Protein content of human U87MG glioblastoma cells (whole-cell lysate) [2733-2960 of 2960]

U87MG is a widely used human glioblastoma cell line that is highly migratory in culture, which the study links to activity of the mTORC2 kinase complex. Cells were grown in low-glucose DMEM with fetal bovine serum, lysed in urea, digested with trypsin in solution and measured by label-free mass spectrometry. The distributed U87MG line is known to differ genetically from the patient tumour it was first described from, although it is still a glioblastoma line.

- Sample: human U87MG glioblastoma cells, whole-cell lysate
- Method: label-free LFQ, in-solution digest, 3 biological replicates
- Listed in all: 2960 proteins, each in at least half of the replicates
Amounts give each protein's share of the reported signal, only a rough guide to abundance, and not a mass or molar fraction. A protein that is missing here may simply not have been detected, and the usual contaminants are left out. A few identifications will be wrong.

gene	protein name	share (ppm)
SPG21	Maspardin	6.9
EPHB2	Ephrin type-B receptor 2	6.9
TBL1XR1	F-box-like/WD repeat-containing protein TBL1XR1	6.8
PI4KB	Phosphatidylinositol 4-kinase beta	6.8
SLC27A1	Long-chain fatty acid transport protein 1	6.8
INPPL1	Phosphatidylinositol 3,4,5-trisphosphate 5-phosphatase 2	6.8
ERAL1	GTPase Era, mitochondrial	6.8
FBXO30	F-box only protein 30	6.8
TXNDC9	Thioredoxin domain-containing protein 9	6.7
GHDC	GH3 domain-containing protein	6.7
LEMD2	LEM domain-containing protein 2	6.7
ABCB7	Iron-sulfur clusters transporter ABCB7, mitochondrial	6.7
YME1L1	ATP-dependent zinc metalloprotease YME1L1	6.7
IMP4	U3 small nucleolar ribonucleoprotein protein IMP4	6.7
EMC3	ER membrane protein complex subunit 3	6.7
DOCK5	Dedicator of cytokinesis protein 5	6.6
HINT3	Adenosine 5'-monophosphoramidase HINT3	6.6
NXF1	Nuclear RNA export factor 1	6.6
TRIM33	E3 ubiquitin-protein ligase TRIM33	6.6
LNPEP	Leucyl-cystinyl aminopeptidase	6.6
USP19	Ubiquitin carboxyl-terminal hydrolase 19	6.5
KIAA2013	Uncharacterized protein KIAA2013	6.5
RANBP6	Ran-binding protein 6	6.5
CD2BP2	CD2 antigen cytoplasmic tail-binding protein 2	6.5
UTP6	U3 small nucleolar RNA-associated protein 6 homolog	6.5
WDR7	WD repeat-containing protein 7	6.4
GNB4	Guanine nucleotide-binding protein subunit beta-4	6.4
DNAJB12	DnaJ homolog subfamily B member 12	6.4
HDHD3	Haloacid dehalogenase-like hydrolase domain-containing protein 3	6.3
NBAS	NBAS subunit of NRZ tethering complex	6.3
DHRS4/DHRS4L1	Dehydrogenase/reductase SDR family member 4	6.3
NOL10	Nucleolar protein 10	6.3
POLR1G	DNA-directed RNA polymerase I subunit RPA34	6.3
AFG2A	ATPase family gene 2 protein homolog A	6.3
UGGT2	UDP-glucose:glycoprotein glucosyltransferase 2	6.2
RAB9A	Ras-related protein Rab-9A	6.2
PLEKHF1	Pleckstrin homology domain-containing family F member 1	6.2
SLC35A4	SLC35A4 upstream open reading frame protein	6.2
ANKLE2	Ankyrin repeat and LEM domain-containing protein 2	6.2
PDF	Peptide deformylase, mitochondrial	6.1
POFUT2	GDP-fucose protein O-fucosyltransferase 2	6.1
IRF2BPL	Probable E3 ubiquitin-protein ligase IRF2BPL	6.1
MLLT11	Protein AF1q	6.1
EXOSC2	Exosome complex component RRP4	6.1
AK6	Adenylate kinase isoenzyme 6	6.1
PHACTR4	Phosphatase and actin regulator 4	6.1
PITPNA	Phosphatidylinositol transfer protein alpha isoform	6.1
PPIG	Peptidyl-prolyl cis-trans isomerase G	6
RRM1	Ribonucleoside-diphosphate reductase large subunit	6
CNTNAP1	Contactin-associated protein 1	5.9
CYP1B1	Cytochrome P450 1B1	5.9
SIRT3	NAD-dependent protein deacetylase sirtuin-3, mitochondrial	5.9
ACTR10	Actin-related protein 10	5.9
RACGAP1	Rac GTPase-activating protein 1	5.9
ISCU	Iron-sulfur cluster assembly enzyme ISCU	5.9
PPT1	Palmitoyl-protein thioesterase 1	5.9
ASCC3	Activating signal cointegrator 1 complex subunit 3	5.8
DEGS1	Sphingolipid delta(4)-desaturase DES1	5.8
ERMP1	Endoplasmic reticulum metallopeptidase 1	5.8
UBE4A	Ubiquitin conjugation factor E4 A	5.8
POLR2E	DNA-directed RNA polymerases I, II, and III subunit RPABC1	5.8
DNAJC19	Mitochondrial import inner membrane translocase subunit TIM14	5.8
ARHGEF10	Rho guanine nucleotide exchange factor 10	5.8
PTK7	Inactive tyrosine-protein kinase 7	5.8
NCBP2	Nuclear cap-binding protein subunit 2	5.8
MEPCE	7SK snRNA methylphosphate capping enzyme	5.7
VPS51	Vacuolar protein sorting-associated protein 51 homolog	5.7
ZNF706	Zinc finger protein 706	5.7
CASP8	Caspase-8	5.6
CPA4	Carboxypeptidase A4	5.6
GTF3C3	General transcription factor 3C polypeptide 3	5.6
HARS2	Histidine--tRNA ligase, mitochondrial	5.6
SLC30A9	Proton-coupled zinc antiporter SLC30A9, mitochondrial	5.6
NELFA	Negative elongation factor A	5.5
DHCR24	Delta(24)-sterol reductase	5.5
TMT1B	Thiol S-methyltransferase TMT1B	5.5
SPTBN2	Spectrin beta chain, non-erythrocytic 2	5.5
MIEN1	Migration and invasion enhancer 1	5.5
DCAF1	DDB1- and CUL4-associated factor 1	5.5
TSSC4	U5 small nuclear ribonucleoprotein TSSC4	5.5
LRP10	Low-density lipoprotein receptor-related protein 10	5.4
LTN1	E3 ubiquitin-protein ligase listerin	5.4
NSUN4	5-cytosine rRNA methyltransferase NSUN4	5.4
RBM27	RNA-binding protein 27	5.4
ANKHD1	Ankyrin repeat and KH domain-containing protein 1	5.3
NFASC	Neurofascin	5.3
NAT14	Probable N-acetyltransferase 14	5.3
MYH14	Myosin-14	5.3
MARK2	Serine/threonine-protein kinase MARK2	5.2
POLR1D	DNA-directed RNA polymerases I and III subunit RPAC2	5.2
TMX2	Thioredoxin-related transmembrane protein 2	5.2
QSOX1	Sulfhydryl oxidase 1	5.1
KLC4	Kinesin light chain 4	5.1
IRF2BP2	Interferon regulatory factor 2-binding protein 2	5.1
CDK9	Cyclin-dependent kinase 9	5.1
ACTR1B	Beta-centractin	5.1
UTP20	Small subunit processome component 20 homolog	5.1
PKN2	Serine/threonine-protein kinase N2	5.1
MAP2K4	Dual specificity mitogen-activated protein kinase kinase 4	5
NBR1	Next to BRCA1 gene 1 protein	5
MAP2K3	Dual specificity mitogen-activated protein kinase kinase 3	5
ATG9A	Autophagy-related protein 9A	4.9
NUP54	Nucleoporin p54	4.9
UBE3A	Ubiquitin-protein ligase E3A	4.9
OCRL	Inositol polyphosphate 5-phosphatase OCRL	4.9
DCPS	m7GpppX diphosphatase	4.9
FHIP2A	FHF complex subunit HOOK interacting protein 2A	4.8
SPRY2	Protein sprouty homolog 2	4.8
PRTFDC1	Phosphoribosyltransferase domain-containing protein 1	4.7
SMARCA5	SWI/SNF-related matrix-associated actin-dependent regulator of chromatin subfamily A member 5	4.7
CDC73	Parafibromin	4.7
PAF1	RNA polymerase II-associated factor 1 homolog	4.7
CEP41	Centrosomal protein of 41 kDa	4.6
ARID1A	AT-rich interactive domain-containing protein 1A	4.6
KIF21A	Kinesin-like protein KIF21A	4.6
DNTTIP2	Deoxynucleotidyltransferase terminal-interacting protein 2	4.6
SPG7	Mitochondrial inner membrane m-AAA protease component paraplegin	4.6
TBCC	Tubulin-specific chaperone C	4.5
RRP15	RRP15-like protein	4.5
ITGB5	Integrin beta-5	4.5
RABGEF1	Rab5 GDP/GTP exchange factor	4.5
HCCS	Holocytochrome c-type synthase	4.4
TOP2A	DNA topoisomerase 2-alpha	4.4
STRIP1	Striatin-interacting protein 1	4.4
HTT	Huntingtin	4.4
URI1	Unconventional prefoldin RPB5 interactor 1	4.4
VPS26B	Vacuolar protein sorting-associated protein 26B	4.4
SF3B6	Splicing factor 3B subunit 6	4.4
COL1A2	Collagen alpha-2(I) chain	4.4
RAB2B	Ras-related protein Rab-2B	4.3
PUS1	Pseudouridylate synthase 1 homolog	4.3
MRE11	Double-strand break repair protein MRE11	4.3
NUP153	Nuclear pore complex protein Nup153	4.3
SMARCD1	SWI/SNF-related matrix-associated actin-dependent regulator of chromatin subfamily D member 1	4.3
CUX1	Homeobox protein cut-like 1	4.3
INPP4A	Inositol polyphosphate-4-phosphatase type I A	4.3
RBFOX2/RBFOX1	RNA binding protein fox-1 homolog 2	4.3
SPTLC2	Serine palmitoyltransferase 2	4.3
HAX1	HCLS1-associated protein X-1	4.3
PRKACA	cAMP-dependent protein kinase catalytic subunit alpha	4.2
UFSP2	Ufm1-specific protease 2	4.2
DHFR	Dihydrofolate reductase	4.1
TPRG1L	Tumor protein p63-regulated gene 1-like protein	4.1
IVNS1ABP	Influenza virus NS1A-binding protein	4.1
NAPG	Gamma-soluble NSF attachment protein	4.1
DNMT1	DNA (cytosine-5)-methyltransferase 1	4.1
DHRS7B	Dehydrogenase/reductase SDR family member 7B	4.1
XPO5	Exportin-5	4
CPSF2	Cleavage and polyadenylation specificity factor subunit 2	4
PPL	Periplakin	4
MAP2K1	Dual specificity mitogen-activated protein kinase kinase 1	4
ISG15	Ubiquitin-like protein ISG15	4
PTPRS	Receptor-type tyrosine-protein phosphatase S	4
PARN	Poly(A)-specific ribonuclease PARN	3.9
ARMC10	Armadillo repeat-containing protein 10	3.9
PTP4A1	Protein tyrosine phosphatase type IVA 1	3.8
FHL1	Four and a half LIM domains protein 1	3.8
MPRIP	Myosin phosphatase Rho-interacting protein	3.8
OAS2	2'-5'-oligoadenylate synthase 2	3.7
LARP6	La-related protein 6	3.7
DDX52	Probable ATP-dependent RNA helicase DDX52	3.7
EOGT	EGF domain-specific O-linked N-acetylglucosamine transferase	3.7
NAA30	N-alpha-acetyltransferase 30	3.7
COL12A1	Collagen alpha-1(XII) chain	3.7
NCK1	SH2/SH3 adapter protein NCK1	3.7
DDX41	Probable ATP-dependent RNA helicase DDX41	3.6
GRWD1	Glutamate-rich WD repeat-containing protein 1	3.6
ZC3HC1	Zinc finger C3HC-type protein 1	3.6
RND3	Rho-related GTP-binding protein RhoE	3.5
TUBGCP4	Gamma-tubulin complex component 4	3.5
VKORC1L1	Vitamin K epoxide reductase complex subunit 1-like protein 1	3.5
RPRD1A	Regulation of nuclear pre-mRNA domain-containing protein 1A	3.5
JUN	Transcription factor Jun	3.5
MDN1	Midasin	3.4
DCTN5	Dynactin subunit 5	3.4
SNX8	Sorting nexin-8	3.4
SPRYD4	SPRY domain-containing protein 4	3.4
THADA	tRNA (32-2'-O)-methyltransferase regulator THADA	3.3
ZFR	Zinc finger RNA-binding protein	3.2
FRG1	Protein FRG1	3.2
CENPF	Centromere protein F	3.2
MRPL51	Large ribosomal subunit protein mL51	3.2
CWC22	Pre-mRNA-splicing factor CWC22 homolog	3.2
QSOX2	Sulfhydryl oxidase 2	3.1
B4GAT1	Beta-1,4-glucuronyltransferase 1	3.1
MKI67	Proliferation marker protein Ki-67	3
NEU1	Sialidase-1	3
TIA1	Cytotoxic granule associated RNA binding protein TIA1	2.9
URGCP	Up-regulator of cell proliferation	2.9
KDM1A	Lysine-specific histone demethylase 1A	2.9
LEMD3	Inner nuclear membrane protein Man1	2.9
STK17A	Serine/threonine-protein kinase 17A	2.8
CCNK	Cyclin-K	2.8
UNC119B	Protein unc-119 homolog B	2.8
SPECC1	Cytospin-B	2.7
GSDMD	Gasdermin-D	2.6
EPHA4	Ephrin type-A receptor 4	2.6
CDK6	Cyclin-dependent kinase 6	2.6
PAPSS2	Bifunctional 3'-phosphoadenosine 5'-phosphosulfate synthase 2	2.6
ABCC1	Multidrug resistance-associated protein 1	2.6
TAF6	Transcription initiation factor TFIID subunit 6	2.5
NEDD4L	E3 ubiquitin-protein ligase NEDD4-like	2.5
USE1	Vesicle transport protein USE1	2.4
TRPM4	Transient receptor potential cation channel subfamily M member 4	2.4
ANKRD17	Ankyrin repeat domain-containing protein 17	2.4
AKT2	RAC-beta serine/threonine-protein kinase	2.3
FAT1	Protocadherin Fat 1	2.3
L2HGDH	L-2-hydroxyglutarate dehydrogenase, mitochondrial	2.3
EXOSC7	Exosome complex component RRP42	2.2
HAUS5	HAUS augmin-like complex subunit 5	2.1
FTO	Alpha-ketoglutarate-dependent dioxygenase FTO	2.1
KLHDC7B	Kelch domain-containing protein 7B	2
CHST14	Carbohydrate sulfotransferase 14	2
SUN1	SUN domain-containing protein 1	2
ATG4B	Cysteine protease ATG4B	2
COG3	Conserved oligomeric Golgi complex subunit 3	2
KRT18	Keratin, type I cytoskeletal 18	1.9
CRNKL1	Crooked neck-like protein 1	1.9
NOP14	Nucleolar protein 14	1.9
USP47	Ubiquitin carboxyl-terminal hydrolase 47	1.8
ACAD8	Isobutyryl-CoA dehydrogenase, mitochondrial	1.8
MAD1L1	Mitotic spindle assembly checkpoint protein MAD1	1.8
IFRD1	Interferon-related developmental regulator 1	1.7
PTPN2	Tyrosine-protein phosphatase non-receptor type 2	1.4
RAD18	E3 ubiquitin-protein ligase RAD18	1.3
SSR3	Translocon-associated protein subunit gamma	1.3
ALKBH4	Alpha-ketoglutarate-dependent dioxygenase alkB homolog 4	1.3
RFC1	Replication factor C subunit 1	1.2